# hslU ATP-dependent protease ATPase subunit HslU in Pseudomonas aeruginosa

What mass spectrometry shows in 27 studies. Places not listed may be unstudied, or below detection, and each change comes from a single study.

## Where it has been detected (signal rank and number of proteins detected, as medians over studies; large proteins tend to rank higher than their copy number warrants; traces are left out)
cultured cells (Pseudomonas aeruginosa with Pseudomonas phage WCHPA-P1)  rank 59 of 3400 (1 study)
cultured cells (Pseudomonas aeruginosa with Pseudomonas phage phiKZ)  rank 230 of 3000 (2 studies, 220 to 230)
cultured cells  rank 310 of 2600 (20 studies, middle half 210 to 350)
intracellular in epithelial cells (Pseudomonas aeruginosa with Homo sapiens)  rank 440 of 4200 (1 study)

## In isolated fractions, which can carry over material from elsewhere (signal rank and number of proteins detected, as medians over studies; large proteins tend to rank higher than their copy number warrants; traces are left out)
cultured cells, extracellular vesicles  rank 170 of 1800 (1 study)
cultured cells, soluble fraction  rank 280 of 2200 (1 study)
cultured cells, membranes  rank 410 of 3600 (1 study)

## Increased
tobramycin (2 h) vs untreated 2 h control — Pseudomonas aeruginosa clinical isolate LESlike1 grown in cation-adjusted Mueller-Hinton broth — 2.2-fold (n=4)
nutrient-replete growth vs 48 h nitrogen starvation — Pseudomonas aeruginosa UCBPP-PA14 cells in MOPS minimal medium — 4.1-fold (n=4)

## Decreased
6 h vs 1 h of growth — Pseudomonas aeruginosa PA14 liquid cultures — 2-fold (n=4)
10 h vs 1 h of growth — Pseudomonas aeruginosa PA14 liquid cultures — 2-fold (n=4)

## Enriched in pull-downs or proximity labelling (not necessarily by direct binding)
heme probe IW39 vs DMSO, cells grown in minimal medium — probe-labelled, biotin-enriched proteins from Pseudomonas aeruginosa PAO1 cells — 2.1-fold (n=4)

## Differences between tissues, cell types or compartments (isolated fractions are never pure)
polyphosphate granule-enriched pellet vs whole cell lysate — Pseudomonas aeruginosa UCBPP-PA14 cells grown in minimal medium — quantified only in Whole lysate (n=2)